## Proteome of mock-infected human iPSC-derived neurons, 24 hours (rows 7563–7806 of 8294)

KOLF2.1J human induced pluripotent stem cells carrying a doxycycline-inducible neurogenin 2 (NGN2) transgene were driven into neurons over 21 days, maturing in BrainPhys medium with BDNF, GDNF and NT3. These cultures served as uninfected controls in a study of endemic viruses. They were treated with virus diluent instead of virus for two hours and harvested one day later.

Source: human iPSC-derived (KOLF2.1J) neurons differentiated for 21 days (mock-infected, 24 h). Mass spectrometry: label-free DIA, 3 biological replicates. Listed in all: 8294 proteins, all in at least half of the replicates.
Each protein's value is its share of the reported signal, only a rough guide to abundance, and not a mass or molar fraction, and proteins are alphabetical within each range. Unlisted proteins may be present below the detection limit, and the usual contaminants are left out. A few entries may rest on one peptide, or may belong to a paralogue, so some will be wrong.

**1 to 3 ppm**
symbol	protein
ABCC10	ATP-binding cassette sub-family C member 10
ACAD11	Acyl-CoA dehydrogenase family member 11
ACE	Angiotensin-converting enzyme
AGA	N(4)-(beta-N-acetylglucosaminyl)-L-asparaginase
AKAP5	A-kinase anchor protein 5
ANKRD24	Ankyrin repeat domain-containing protein 24
ANKRD34A	Ankyrin repeat domain-containing protein 34A
ANKRD49	Ankyrin repeat domain-containing protein 49
AP5S1	AP-5 complex subunit sigma-1
ARHGEF25	Rho guanine nucleotide exchange factor 25
ARHGEF9	Rho guanine nucleotide exchange factor 9
ARID4A	AT-rich interactive domain-containing protein 4A
ARK2N	Protein ARK2N
ASF1B	Histone chaperone ASF1B
ATG4A	Cysteine protease ATG4A
ATP13A3	Polyamine-transporting ATPase 13A3
ATXN7L2	Ataxin-7-like protein 2
B4GALT3	Beta-1,4-galactosyltransferase 3
BANP	Protein BANP
BCORL1	BCL-6 corepressor-like protein 1
BMI1	Polycomb complex protein BMI-1
C1orf122	Uncharacterized protein C1orf122
C1QL4	Complement C1q-like protein 4
CAPG	Macrophage-capping protein
CCNC	Cyclin-C
CDCA8	Borealin
CDK2AP1	Cyclin-dependent kinase 2-associated protein 1
CDK5R2	Cyclin-dependent kinase 5 activator 2
CDKL5	Cyclin-dependent kinase-like 5
CDKN1C	Cyclin-dependent kinase inhibitor 1C
CDKN2D	Cyclin-dependent kinase 4 inhibitor D
CERS5	Ceramide synthase 5
CHAF1B	Chromatin assembly factor 1 subunit B
CHCHD4	Mitochondrial intermembrane space import and assembly protein 40
CHEK1	Serine/threonine-protein kinase Chk1
CHRD	Chordin
CHTF18	Chromosome transmission fidelity protein 18 homolog
CNTN6	Contactin-6
CRB2	Protein crumbs homolog 2
CRLS1	Cardiolipin synthase (CMP-forming)
CTC1	CST complex subunit CTC1
CXCR4	C-X-C chemokine receptor type 4
DCAF10	DDB1- and CUL4-associated factor 10
DENND5A	DENN domain-containing protein 5A
DGKB	Diacylglycerol kinase beta
DIS3L	DIS3-like exonuclease 1
DLG2	Disks large homolog 2
DMAC2	Distal membrane-arm assembly complex protein 2
DNAJB9	DnaJ homolog subfamily B member 9
DNAJC14	DnaJ homolog subfamily C member 14
DOCK9	Dedicator of cytokinesis protein 9
DSEL	Dermatan-sulfate epimerase-like protein
DTX4	E3 ubiquitin-protein ligase DTX4
DUSP8	Dual specificity protein phosphatase 8
DXO	Decapping and exoribonuclease protein
EGFR	Epidermal growth factor receptor
EPC2	Enhancer of polycomb homolog 2
EPCAM	Epithelial cell adhesion molecule
EZH1	Histone-lysine N-methyltransferase EZH1
FAM200B	Protein FAM200B
FAM241A	Uncharacterized protein FAM241A
FBXO31	F-box only protein 31
FSTL4	Follistatin-related protein 4
GCHFR	GTP cyclohydrolase 1 feedback regulatory protein
GFER	FAD-linked sulfhydryl oxidase ALR
GLRB	Glycine receptor subunit beta
GNG5	Guanine nucleotide-binding protein G(I)/G(S)/G(O) subunit gamma-5
GNPTG	N-acetylglucosamine-1-phosphotransferase subunit gamma
GOLIM4	Golgi integral membrane protein 4
GON4L/YY1AP1	GON-4-like protein
GPATCH4	G patch domain-containing protein 4
GPR158	Metabotropic glycine receptor
HAPLN1	Hyaluronan and proteoglycan link protein 1
HAUS2	HAUS augmin-like complex subunit 2
HAUS5	HAUS augmin-like complex subunit 5
HAUS6	HAUS augmin-like complex subunit 6
HERPUD1	Homocysteine-responsive endoplasmic reticulum-resident ubiquitin-like domain member 1 protein
HOXA1	Homeobox protein Hox-A1
HSCB	Iron-sulfur cluster co-chaperone protein HscB
HSPBAP1	HSPB1-associated protein 1
HTRA1	Serine protease HTRA1
IFI27L2	Interferon alpha-inducible protein 27-like protein 2
ING3	Inhibitor of growth protein 3
IP6K2	Inositol hexakisphosphate kinase 2
IRF2BP2	Interferon regulatory factor 2-binding protein 2
ISL2	Insulin gene enhancer protein ISL-2
JAKMIP3	Janus kinase and microtubule-interacting protein 3
JPH1	Junctophilin-1
JUN	Transcription factor Jun
KCNIP1	A-type potassium channel modulatory protein KCNIP1
KCTD3	BTB/POZ domain-containing protein KCTD3
KIF15	Kinesin-like protein KIF15
KIFC1	Kinesin-like protein KIFC1
KLHL14	Kelch-like protein 14
KLHL29	Kelch-like protein 29
LEPROT	Leptin receptor gene-related protein
LIN37	Protein lin-37 homolog
LINGO2	Leucine-rich repeat and immunoglobulin-like domain-containing nogo receptor-interacting protein 2
LPIN2	Phosphatidate phosphatase LPIN2
LRIG1/LRIG3	Leucine-rich repeats and immunoglobulin-like domains protein 1
LRRC8B	Volume-regulated anion channel subunit LRRC8B
LRRN2	Leucine-rich repeat neuronal protein 2
MAGEH1	Melanoma-associated antigen H1
METTL18	Histidine protein methyltransferase 1 homolog
MFSD14A	Hippocampus abundant transcript 1 protein
MGA	MAX gene-associated protein
MGAT1	Alpha-1,3-mannosyl-glycoprotein 2-beta-N-acetylglucosaminyltransferase
MGLL	Monoglyceride lipase
MIEF2	Mitochondrial dynamics protein MID49
MKLN1	Muskelin
MLLT3	Protein AF-9
MMP16	Matrix metalloproteinase-16
MOAP1	Modulator of apoptosis 1
MOSPD3	Motile sperm domain-containing protein 3
MRM2	rRNA methyltransferase 2, mitochondrial
MTHFSD	Methenyltetrahydrofolate synthase domain-containing protein
MYO9B	Unconventional myosin-IXb
NAB2	NGFI-A-binding protein 2
NAF1	H/ACA ribonucleoprotein complex non-core subunit NAF1
NAT1	Arylamine N-acetyltransferase 1
NBEAL1	Neurobeachin-like protein 1
NCAPG2	Condensin-2 complex subunit G2
NCOR2	Nuclear receptor corepressor 2
NDST2	Bifunctional heparan sulfate N-deacetylase/N-sulfotransferase 2
NEU3	Sialidase-3
NFKBIL1	NF-kappa-B inhibitor-like protein 1
NQO1	NAD(P)H dehydrogenase [quinone] 1
NSMCE2	E3 SUMO-protein ligase NSE2
NTN3	Netrin-3
NUCB2	Nucleobindin-2
NUDT18	8-oxo-dGDP phosphatase NUDT18
NUDT6	Nucleoside diphosphate-linked moiety X motif 6
OSBPL3	Oxysterol-binding protein-related protein 3
PAAT	ATPase PAAT
PCDH19	Protocadherin-19
PCSK5	Proprotein convertase subtilisin/kexin type 5
PDZD7	PDZ domain-containing protein 7
PEX26	Peroxisome assembly protein 26
PINX1	PIN2/TERF1-interacting telomerase inhibitor 1
PKIA	cAMP-dependent protein kinase inhibitor alpha
PLD6	Mitochondrial cardiolipin hydrolase
PLOD2	Procollagen-lysine,2-oxoglutarate 5-dioxygenase 2
POGLUT3	Protein O-glucosyltransferase 3
POU3F1	POU domain, class 3, transcription factor 1
PPP1R16B	Protein phosphatase 1 regulatory inhibitor subunit 16B
PPP2R3A/PPP2R3B	Serine/threonine-protein phosphatase 2A regulatory subunit B'' subunit alpha
PPP2R3C	Serine/threonine-protein phosphatase 2A regulatory subunit B'' subunit gamma
PRDM12	PR domain zinc finger protein 12
PREX2	Phosphatidylinositol 3,4,5-trisphosphate-dependent Rac exchanger 2 protein
PROSER1	Proline and serine-rich protein 1
PTCD2	Pentatricopeptide repeat-containing protein 2, mitochondrial
PTPN6	Tyrosine-protein phosphatase non-receptor type 6
PUS3	tRNA pseudouridine(38/39) synthase
RASSF4	Ras association domain-containing protein 4
RFTN1	Raftlin
RLF	Zinc finger protein Rlf
RMI2	RecQ-mediated genome instability protein 2
RPAIN	RPA-interacting protein
RPS6KA4	Ribosomal protein S6 kinase alpha-4
RPUSD4	Pseudouridylate synthase RPUSD4, mitochondrial
RUSC2	AP-4 complex accessory subunit RUSC2
RXRG	Retinoic acid receptor RXR-gamma
SALL4	Sal-like protein 4
SC5D	Lathosterol oxidase
SDE2	Splicing regulator SDE2
SDHAF1	Succinate dehydrogenase assembly factor 1, mitochondrial
SENP6	Sentrin-specific protease 6
SETX	Probable helicase senataxin
SFMBT2	Scm-like with four MBT domains protein 2
SGCB	Beta-sarcoglycan
SHISA7	Protein shisa-7
SHROOM1	Protein Shroom1
SIK2	Serine/threonine-protein kinase SIK2
SINHCAF	SIN3-HDAC complex-associated factor
SIPA1L1	Signal-induced proliferation-associated 1-like protein 1
SLC25A30	Kidney mitochondrial carrier protein 1
SLC26A2	Sulfate transporter
SLC29A4	Equilibrative nucleoside transporter 4
SLC38A10	Solute carrier family 38 member 10
SLC39A9	Zinc transporter ZIP9
SNX33	Sorting nexin-33
SP2	Transcription factor Sp2
SPART	Spartin
SPIN3	Spindlin-3
SPPL3	Signal peptide peptidase-like 3
SREK1IP1	Protein SREK1IP1
ST3GAL2	CMP-N-acetylneuraminate-beta-galactosamide-alpha-2,3-sialyltransferase 2
ST8SIA4	CMP-N-acetylneuraminate-poly-alpha-2,8-sialyltransferase
STXBP4	Syntaxin-binding protein 4
SUZ12	Polycomb protein SUZ12
SYT12	Synaptotagmin-12
TAF1L/TAF1	Transcription initiation factor TFIID subunit 1-like
TBC1D12	TBC1 domain family member 12
TBX3	T-box transcription factor TBX3
TCF12	Transcription factor 12
TCTN3	Tectonic-3
TERF1	Telomeric repeat-binding factor 1
TESK1	Dual specificity testis-specific protein kinase 1
TET3	Methylcytosine dioxygenase TET3
TFDP1/TFDP2	Transcription factor Dp-1
THBS4	Thrombospondin-4
TINF2	TERF1-interacting nuclear factor 2
TIRAP	Toll/interleukin-1 receptor domain-containing adapter protein
TLCD3A	TLC domain-containing protein 3A
TLL2/BMP1	Tolloid-like protein 2
TMEM100	Transmembrane protein 100
TMEM185B/TMEM185A	Transmembrane protein 185B
TMEM248	Transmembrane protein 248
TMEM98	Transmembrane protein 98
TPST2	Protein-tyrosine sulfotransferase 2
TRIM37	E3 ubiquitin-protein ligase TRIM37
TSPAN6	Tetraspanin-6
UBE2B	Ubiquitin-conjugating enzyme E2 B
UBN1	Ubinuclein-1
UNC80	Protein unc-80 homolog
UNKL	Putative E3 ubiquitin-protein ligase UNKL
USP28	Ubiquitin carboxyl-terminal hydrolase 28
USP38	Ubiquitin carboxyl-terminal hydrolase 38
WDR83	WD repeat domain-containing protein 83
WFIKKN1	WAP, Kazal, immunoglobulin, Kunitz and NTR domain-containing protein 1
WIPF3	WAS/WASL-interacting protein family member 3
XPA	DNA repair protein complementing XP-A cells
ZBTB1	Zinc finger and BTB domain-containing protein 1
ZDBF2	DBF4-type zinc finger-containing protein 2
ZEB2	Zinc finger E-box-binding homeobox 2
ZFP2/ZNF883/ZNF157/…	Zinc finger protein ZFP2
ZFP64	Zinc finger protein 64
ZKSCAN3/ZNF311/ZKSCAN4	Zinc finger protein with KRAB and SCAN domains 3
ZKSCAN8	Zinc finger protein with KRAB and SCAN domains 8
ZNF143	Zinc finger protein 143
ZNF148	Zinc finger protein 148
ZNF195	Zinc finger protein 195
ZNF256/ZNF211/ZNF773/…	Zinc finger protein 256
ZNF460	Zinc finger protein 460
ZNF593	Zinc finger protein 593
ZNF664	Zinc finger protein 664
ZNF668	Zinc finger protein 668
ZNF672	Zinc finger protein 672
ZNF771	Zinc finger protein 771
ZNF805/ZNF264	Zinc finger protein 805
ZNF865	Zinc finger protein 865
ZNRD2	Protein ZNRD2
ZSCAN18	Zinc finger and SCAN domain-containing protein 18
ZSWIM9	Uncharacterized protein ZSWIM9